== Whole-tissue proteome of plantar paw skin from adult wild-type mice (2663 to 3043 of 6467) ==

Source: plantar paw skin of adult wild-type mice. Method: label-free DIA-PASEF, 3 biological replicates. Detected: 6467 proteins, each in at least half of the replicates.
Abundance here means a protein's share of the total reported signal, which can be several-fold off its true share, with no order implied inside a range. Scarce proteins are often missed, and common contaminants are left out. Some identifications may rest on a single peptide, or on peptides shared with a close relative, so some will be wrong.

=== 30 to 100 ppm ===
Aak1 (AP2-associated protein kinase 1); Aarsd1 (Alanyl-tRNA editing protein Aarsd1); Abcb10 (ATP-binding cassette sub-family B member 10, mitochondrial); Abhd16a (Phosphatidylserine lipase ABHD16A); Agfg1 (Arf-GAP domain and FG repeat-containing protein 1); Agrn (Agrin); Ahctf1 (Protein ELYS); Ahcyl2 (Putative adenosylhomocysteinase 3); Aimp2 (Aminoacyl tRNA synthase complex-interacting multifunctional protein 2); Akap2.
Akap8 (A-kinase anchor protein 8); Akr1b8 (Aldose reductase-related protein 2); Aldh1a1/Aldh1a7 (Aldehyde dehydrogenase 1A1); Aldh1l1 (Cytosolic 10-formyltetrahydrofolate dehydrogenase); Aldh1l2 (Mitochondrial 10-formyltetrahydrofolate dehydrogenase); Aldh7a1 (Alpha-aminoadipic semialdehyde dehydrogenase); Alox5 (Polyunsaturated fatty acid 5-lipoxygenase); Ammecr1 (Nuclear protein AMMECR1); Ank3 (Ankyrin-3); Ap1m1 (AP-1 complex subunit mu-1).
Ap3m1 (AP-3 complex subunit mu-1); Apobec2 (C->U-editing enzyme APOBEC-2); Arfgap1 (ADP-ribosylation factor GTPase-activating protein 1); Arhgef10l (Rho guanine nucleotide exchange factor 10-like protein); Arhgef2 (Rho guanine nucleotide exchange factor 2); Arl2 (ADP-ribosylation factor-like protein 2); Arl6ip1 (ADP-ribosylation factor-like protein 6-interacting protein 1); Arpc5l (Actin-related protein 2/3 complex subunit 5-like protein); Arrb1 (Beta-arrestin-1); Ascc3 (Activating signal cointegrator 1 complex subunit 3).
Asrgl1 (Isoaspartyl peptidase/L-asparaginase); Atg4b (Cysteine protease ATG4B); Atp5if1 (ATPase inhibitor, mitochondrial); Atp5mk (ATP synthase F(0) complex subunit k, mitochondrial); Atp8a1 (Phospholipid-transporting ATPase IA); Atxn3 (Ataxin-3); Auh (Methylglutaconyl-CoA hydratase, mitochondrial); Baiap2 (BAR/IMD domain-containing adapter protein 2); Basp1 (Brain acid soluble protein 1); Bcas3 (BCAS3 microtubule associated cell migration factor).
Bckdha (2-oxoisovalerate dehydrogenase subunit alpha, mitochondrial); Birc6 (Dual E2 ubiquitin-conjugating enzyme/E3 ubiquitin-protein ligase BIRC6); Bop1 (Ribosome biogenesis protein BOP1); Bphl (Serine hydrolase BPHL); Ca5b (Carbonic anhydrase 5B, mitochondrial); Cadm3 (Cell adhesion molecule 3); Camk1d (Calcium/calmodulin-dependent protein kinase type 1D); Camk2g (Calcium/calmodulin-dependent protein kinase type II subunit gamma); Camsap3 (Calmodulin-regulated spectrin-associated protein 3); Carhsp1 (Calcium-regulated heat stable protein 1).
Carm1 (Histone-arginine methyltransferase CARM1); Carmil1 (F-actin-uncapping protein LRRC16A); Cbx5 (Chromobox protein homolog 5); Ccdc22 (Coiled-coil domain-containing protein 22); Ccdc25 (Coiled-coil domain-containing protein 25); Ccnt2 (Cyclin-T2); Cd177 (CD177 antigen); Cd200 (OX-2 membrane glycoprotein); Cd63 (CD63 antigen); Cdc42ep4 (Cdc42 effector protein 4).
Cdk11b (Cyclin-dependent kinase 11B); Cdk5 (Cyclin-dependent kinase 5); Cep170 (Centrosomal protein of 170 kDa); Ces1d (Carboxylesterase 1D); Cfap20 (Cilia- and flagella-associated protein 20); Cfdp1 (Craniofacial development protein 1); Cherp (Calcium homeostasis endoplasmic reticulum protein); Ckmt2 (Creatine kinase S-type, mitochondrial); Clasp1 (CLIP-associating protein 1); Clpx (ATP-dependent clpX-like chaperone, mitochondrial).
Cmas (N-acylneuraminate cytidylyltransferase); Cnih4 (Protein cornichon homolog 4); Cnn3 (Calponin-3); Cnpy4 (Protein canopy homolog 4); Commd2 (COMM domain-containing protein 2); Copz2 (Coatomer subunit zeta-2); Cox6c (Cytochrome c oxidase subunit 6C); Cpd (Carboxypeptidase D); Csf1r (Macrophage colony-stimulating factor 1 receptor); Csf2rb/Csf2rb2 (Cytokine receptor common subunit beta).
Ctbp2 (C-terminal-binding protein 2); Ctnnbl1 (Beta-catenin-like protein 1); Ctps1 (CTP synthase 1); Cul2 (Cullin-2); Cutc (Copper homeostasis protein cutC homolog); Cwh43 (PGAP2-interacting protein); Cyb5r1 (NADH-cytochrome b5 reductase 1); Cyp20a1 (Cytochrome P450 20A1); Cyp2b10 (Cytochrome P450 2B10); Cyp2b19 (Cytochrome P450 2B19).
Cyp4b1 (Cytochrome P450 4B1); Dcaf7 (DDB1- and CUL4-associated factor 7); Dcun1d1 (DCN1-like protein 1); Derl1 (Derlin-1); Dgat2 (Diacylglycerol O-acyltransferase 2); Dis3l2 (DIS3-like exonuclease 2); Dlg2 (Disks large homolog 2); Dmd (Dystrophin); Dnajb4 (DnaJ homolog subfamily B member 4); Dnajb6 (DnaJ homolog subfamily B member 6).
Dock11 (Dedicator of cytokinesis protein 11); Dph2 (2-(3-amino-3-carboxypropyl)histidine synthase subunit 2); Dpp4 (Dipeptidyl peptidase 4); Dpp7 (Dipeptidyl peptidase 2); Dynlrb1 (Dynein light chain roadblock-type 1); Ecsit (Evolutionarily conserved signaling intermediate in Toll pathway, mitochondrial); Eif1ax (Eukaryotic translation initiation factor 1A, X-chromosomal); Eml1 (Echinoderm microtubule-associated protein-like 1); Enoph1 (Enolase-phosphatase E1); Entpd1 (Ectonucleoside triphosphate diphosphohydrolase 1).
Epha2 (Ephrin type-A receptor 2); Epm2aip1 (EPM2A-interacting protein 1); Erbb2 (Receptor tyrosine-protein kinase erbB-2); Eri3 (ERI1 exoribonuclease 3); Exoc2 (Exocyst complex component 2); Exoc8 (Exocyst complex component 8); Exosc10 (Exosome complex component 10); F11r (Junctional adhesion molecule A); Faim (Fas apoptotic inhibitory molecule 1); Fam114a1 (Protein Noxp20).
Fam20b (Glycosaminoglycan xylosylkinase); Fam98a (Protein FAM98A); Farp1 (FERM, ARHGEF and pleckstrin domain-containing protein 1); Fbp1 (Fructose-1,6-bisphosphatase 1); Fcgr2 (Low affinity immunoglobulin gamma Fc region receptor II); Fdft1 (Squalene synthase); Fdx1 (Adrenodoxin, mitochondrial); Fitm2 (Acyl-coenzyme A diphosphatase FITM2); Fkbp11 (Peptidyl-prolyl cis-trans isomerase FKBP11); Fkbp15 (FK506-binding protein 15).
Flot1 (Flotillin-1); Frmd8 (FERM domain-containing protein 8); Gaa (Lysosomal alpha-glucosidase); Gak (Cyclin-G-associated kinase); Galnt7 (N-acetylgalactosaminyltransferase 7); Gatad2b (Transcriptional repressor p66-beta); Gatd1 (Glutamine amidotransferase-like class 1 domain-containing protein 1); Get4 (Golgi to ER traffic protein 4 homolog); Gipc1 (PDZ domain-containing protein GIPC1); Git1 (ARF GTPase-activating protein GIT1).
Glipr2 (Golgi-associated plant pathogenesis-related protein 1); Gna11 (Guanine nucleotide-binding protein subunit alpha-11); Gnao1 (Guanine nucleotide-binding protein G(o) subunit alpha); Gnl2 (Nucleolar GTP-binding protein 2); Gnpda2 (Glucosamine-6-phosphate deaminase 2); Gnpnat1 (Glucosamine 6-phosphate N-acetyltransferase); Gns (N-acetylglucosamine-6-sulfatase); Golga5 (Golgin subfamily A member 5); Golt1b (Vesicle transport protein GOT1B); Gpr107 (Protein GPR107).
Gsk3a/Gsk3b (Glycogen synthase kinase-3 alpha); Gss (Glutathione synthetase); Gstm4 (Glutathione S-transferase Mu 4); Gtf2f1 (General transcription factor IIF subunit 1); H2bc14 (Histone H2B type 1-M); Hbb-y (Hemoglobin subunit epsilon-Y2); Hdgfl3 (Hepatoma-derived growth factor-related protein 3); Hmbs (Porphobilinogen deaminase); Hsdl1 (Inactive hydroxysteroid dehydrogenase-like protein 1); Hspa12b (Heat shock 70 kDa protein 12B).
Hspa14 (Heat shock 70 kDa protein 14); Hspb8 (Heat shock protein beta-8); Htatsf1 (17S U2 SnRNP complex component HTATSF1); Ica; Ifitm3 (Interferon-induced transmembrane protein 3); Igfbp7 (Insulin-like growth factor-binding protein 7); Ik (Protein Red); Il36g (Interleukin-36 gamma); Ilkap (Integrin-linked kinase-associated serine/threonine phosphatase 2C); Inpp5f (Phosphatidylinositide phosphatase SAC2).
Ints12 (Integrator complex subunit 12); Itga3 (Integrin alpha-3); Itga7 (Integrin alpha-7); Itpr1/Itpr2/Itpr3 (Inositol 1,4,5-trisphosphate-gated calcium channel ITPR1); Itprid2 (Protein ITPRID2); Kif21a (Kinesin-like protein KIF21A); Kif2a (Kinesin-like protein KIF2A); Klc2 (Kinesin light chain 2); Klhl40 (Kelch-like protein 40); Krt7 (Keratin, type II cytoskeletal 7).
Larp7 (La-related protein 7); Lcn2 (Neutrophil gelatinase-associated lipocalin); Lnpk (Endoplasmic reticulum junction formation protein lunapark); Loxl1 (Lysyl oxidase homolog 1); Lrch1 (Leucine-rich repeat and calponin homology domain-containing protein 1); Lrrc40 (Leucine-rich repeat-containing protein 40); Lrrc57 (Leucine-rich repeat-containing protein 57); Lypla2 (Acyl-protein thioesterase 2); Lzic (Protein LZIC); Man1a1 (Mannosyl-oligosaccharide 1,2-alpha-mannosidase IA).
Man2a1 (Alpha-mannosidase 2); Manba (Beta-mannosidase); Map2k2 (Dual specificity mitogen-activated protein kinase kinase 2); Map2k3/Map2k6 (Dual specificity mitogen-activated protein kinase kinase 3); Map2k6 (Dual specificity mitogen-activated protein kinase kinase 6); Map3k20 (Mitogen-activated protein kinase kinase kinase 20); Map3k4 (Mitogen-activated protein kinase kinase kinase 4); Map4k5 (Mitogen-activated protein kinase kinase kinase kinase 5); Mapre3 (Microtubule-associated protein RP/EB family member 3); Mark1/Mark2/Mark3/… (Serine/threonine-protein kinase MARK1).
Mavs (Mitochondrial antiviral-signaling protein); Mbnl1 (Muscleblind-like protein 1); Mccc2 (Methylcrotonoyl-CoA carboxylase beta chain, mitochondrial); Med12 (Mediator of RNA polymerase II transcription subunit 12); Mindy1 (Ubiquitin carboxyl-terminal hydrolase MINDY-1); Mmp14 (Matrix metalloproteinase-14); Mmp2 (72 kDa type IV collagenase); Mospd2 (Motile sperm domain-containing protein 2); Mprip (Myosin phosphatase Rho-interacting protein); Mrpl38 (Large ribosomal subunit protein mL38).
Mrpl40 (Large ribosomal subunit protein mL40); Mrpl45 (Large ribosomal subunit protein mL45); Mrpl9 (Large ribosomal subunit protein bL9m); Mrps27 (Small ribosomal subunit protein mS27); Msh2 (DNA mismatch repair protein Msh2); Mtch1 (Mitochondrial carrier homolog 1); Mtm1 (Myotubularin); Mxra7 (Matrix-remodeling-associated protein 7); Mydgf (Myeloid-derived growth factor); Myl3 (Myosin light chain 3).
Myo5a (Unconventional myosin-Va); Myoz2 (Myozenin-2); Nagk (N-acetyl-D-glucosamine kinase); Nat10 (RNA cytidine acetyltransferase); Nckap1l (Nck-associated protein 1-like); Ndufa5 (NADH dehydrogenase [ubiquinone] 1 alpha subcomplex subunit 5); Nelfb (Negative elongation factor B); Nfia (Nuclear factor 1 A-type); Nfs1 (Cysteine desulfurase); Nfyb (Nuclear transcription factor Y subunit beta).
Ngly1 (Peptide-N(4)-(N-acetyl-beta-glucosaminyl)asparagine amidase); Nhlrc2 (NHL repeat-containing protein 2); Nifk (MKI67 FHA domain-interacting nucleolar phosphoprotein); Nlrp10 (NACHT, LRR and PYD domains-containing protein 10); Nop2 (28S rRNA (cytosine-C(5))-methyltransferase); Nosip (Nitric oxide synthase-interacting protein); Npl (N-acetylneuraminate lyase); Nqo2 (Ribosyldihydronicotinamide dehydrogenase [quinone]); Nr3c1 (Glucocorticoid receptor); Nt5c2 (Cytosolic purine 5'-nucleotidase).
Nub1 (NEDD8 ultimate buster 1); Nudcd2 (NudC domain-containing protein 2); Nudt6 (Nucleoside diphosphate-linked moiety X motif 6); Nup160 (Nuclear pore complex protein Nup160); Nup214 (Nuclear pore complex protein Nup214); Nup35 (Nucleoporin NUP35); Oga (Protein O-GlcNAcase); Ogt (UDP-N-acetylglucosamine--peptide N-acetylglucosaminyltransferase 110 kDa subunit); Olah (S-acyl fatty acid synthase thioesterase, medium chain); Olfml3 (Olfactomedin-like protein 3).
Osbpl9 (Oxysterol-binding protein-related protein 9); Ostc (Oligosaccharyltransferase complex subunit OSTC); P3h1 (Prolyl 3-hydroxylase 1); Parn (Poly(A)-specific ribonuclease PARN); Pawr (PRKC apoptosis WT1 regulator protein); Pcca (Propionyl-CoA carboxylase alpha chain, mitochondrial); Pdhx (Pyruvate dehydrogenase protein X component, mitochondrial); Pds5b (Sister chromatid cohesion protein PDS5 homolog B); Pecam1 (Platelet endothelial cell adhesion molecule); Pes1 (Pescadillo homolog).
Pex19 (Peroxisomal biogenesis factor 19); Pfkfb2 (6-phosphofructo-2-kinase/fructose-2,6-bisphosphatase 2); Pggt1b (Geranylgeranyl transferase type-1 subunit beta); Pla2g4e (Cytosolic phospholipase A2 epsilon); Plekho2 (Pleckstrin homology domain-containing family O member 2); Plin2 (Perilipin-2); Plrg1 (Pleiotropic regulator 1); Pltp (Phospholipid transfer protein); Pnpla8 (Calcium-independent phospholipase A2-gamma); Podn (Podocan).
Ppie (Peptidyl-prolyl cis-trans isomerase E); Ppp1r21 (Protein phosphatase 1 regulatory subunit 21); Ppp6r3 (Serine/threonine-protein phosphatase 6 regulatory subunit 3); Prcp (Lysosomal Pro-X carboxypeptidase); Prkag1 (5'-AMP-activated protein kinase subunit gamma-1); Prkci (Protein kinase C iota type); Prodh (Proline dehydrogenase 1, mitochondrial); Prpf3 (U4/U6 small nuclear ribonucleoprotein Prp3); Prpf31 (U4/U6 small nuclear ribonucleoprotein Prp31); Prpf4 (U4/U6 small nuclear ribonucleoprotein Prp4).
Prrc2a (Protein PRRC2A); Ptpn11 (Tyrosine-protein phosphatase non-receptor type 11); Ptprc (Receptor-type tyrosine-protein phosphatase C); Pus1 (Pseudouridylate synthase 1 homolog); Pwp2 (Periodic tryptophan protein 2 homolog); Rab23 (Ras-related protein Rab-23); Rab3gap1 (Rab3 GTPase-activating protein catalytic subunit); Rabgef1 (Rab5 GDP/GTP exchange factor); Raf1 (RAF proto-oncogene serine/threonine-protein kinase); Ranbp10 (Ran-binding protein 10).
Rbbp5 (Retinoblastoma-binding protein 5); Rbpj (Recombining binding protein suppressor of hairless); Rmdn1 (Regulator of microtubule dynamics protein 1); Rpl7l1 (Large ribosomal subunit protein uL30-like 1); Rps6kb2 (Ribosomal protein S6 kinase beta-2); Rrp7a (Ribosomal RNA-processing protein 7 homolog A); Rrp9 (U3 small nucleolar RNA-interacting protein 2); S100a3 (Protein S100-A3); Scamp3 (Secretory carrier-associated membrane protein 3); Sccpdh (Saccharopine dehydrogenase-like oxidoreductase).
Scyl2 (SCY1-like protein 2); Sdcbp2 (Syntenin-2); Seh1l (Nucleoporin SEH1); Selenot (Thioredoxin reductase-like selenoprotein T); Sgcb (Beta-sarcoglycan); Sh3yl1 (SH3 domain-containing YSC84-like protein 1); Slc1a2 (Excitatory amino acid transporter 2); Slc1a5 (Neutral amino acid transporter B(0)); Slc25a10 (Mitochondrial dicarboxylate carrier); Slc28a3 (Solute carrier family 28 member 3).
Slc29a1 (Equilibrative nucleoside transporter 1); Slc4a4 (Electrogenic sodium bicarbonate cotransporter 1); Slc9a1 (Sodium/hydrogen exchanger 1); Smyd1 (Histone-lysine N-methyltransferase Smyd1); Snap25 (Synaptosomal-associated protein 25); Snta1 (Alpha-1-syntrophin); Snx27 (Sorting nexin-27); Spag9 (C-Jun-amino-terminal kinase-interacting protein 4); Spast (Spastin); Sphk1 (Sphingosine kinase 1).
Srpk1/Srpk2 (SRSF protein kinase 1); Ssu72 (RNA polymerase II subunit A C-terminal domain phosphatase SSU72); Stam (Signal transducing adapter molecule 1); Stap2 (Signal-transducing adaptor protein 2); Stat1 (Signal transducer and activator of transcription 1); Stau1 (Double-stranded RNA-binding protein Staufen homolog 1); Stk38 (Serine/threonine-protein kinase 38); Stx17 (Syntaxin-17); Stx8 (Syntaxin-8); Stxbp2 (Syntaxin-binding protein 2).
Sumo2 (Small ubiquitin-related modifier 2); Sumo3 (Small ubiquitin-related modifier 3); Suox (Sulfite oxidase, mitochondrial); Syne1 (Nesprin-1); Synpo2 (Synaptopodin-2); Tacc2 (Transforming acidic coiled-coil-containing protein 2); Taco1 (Translational activator of cytochrome c oxidase 1); Tfrc (Transferrin receptor protein 1); Tigar (Fructose-2,6-bisphosphatase TIGAR); Tjp3 (Tight junction protein ZO-3).
Tmem214 (Transmembrane protein 214); Tmem45a (Transmembrane protein 45A); Tmlhe (Trimethyllysine dioxygenase, mitochondrial); Tmprss11d (Transmembrane protease serine 11D); Tmtc3 (Protein O-mannosyl-transferase TMTC3); Tnpo2 (Transportin-2); Tprg1l (Tumor protein p63-regulated gene 1-like protein); Tpsb2 (Tryptase beta-2); Trappc5 (Trafficking protein particle complex subunit 5); Trim47 (E3 ubiquitin-protein ligase TRIM47).
Trrap (Transformation/transcription domain-associated protein); Ttc23l (Tetratricopeptide repeat protein 23-like); Tut7 (Terminal uridylyltransferase 7); Twf2 (Twinfilin-2); Txnrd3 (Thioredoxin reductase 3); U2surp (U2 snRNP-associated SURP motif-containing protein); Uba3 (NEDD8-activating enzyme E1 catalytic subunit); Uba5 (Ubiquitin-like modifier-activating enzyme 5); Ubac2 (Ubiquitin-associated domain-containing protein 2); Ube4b (Ubiquitin conjugation factor E4 B).
Ubfd1 (Ubiquitin domain-containing protein UBFD1); Ubn2 (Ubinuclein-2); Ufm1 (Ubiquitin-fold modifier 1); Ugt1a6 (UDP-glucuronosyltransferase 1A6); Ulk2 (Serine/threonine-protein kinase ULK2); Uqcr10 (Cytochrome b-c1 complex subunit 9); Usp3 (Ubiquitin carboxyl-terminal hydrolase 3); Utp18 (U3 small nucleolar RNA-associated protein 18 homolog); Vbp1 (Prefoldin subunit 3); Vipas39 (Spermatogenesis-defective protein 39 homolog).
Vps16 (Vacuolar protein sorting-associated protein 16 homolog); Vps28 (Vacuolar protein sorting-associated protein 28 homolog); Vps33b (Vacuolar protein sorting-associated protein 33B); Vrk2 (Serine/threonine-protein kinase VRK2); Vti1b (Vesicle transport through interaction with t-SNAREs homolog 1B); Vwa8 (von Willebrand factor A domain-containing protein 8); Xpo5 (Exportin-5); Xrn2 (5'-3' exoribonuclease 2); Zc3hav1 (Zinc finger CCCH-type antiviral protein 1); Znf385a (Zinc finger protein 385A).
Zswim2 (E3 ubiquitin-protein ligase Zswim2).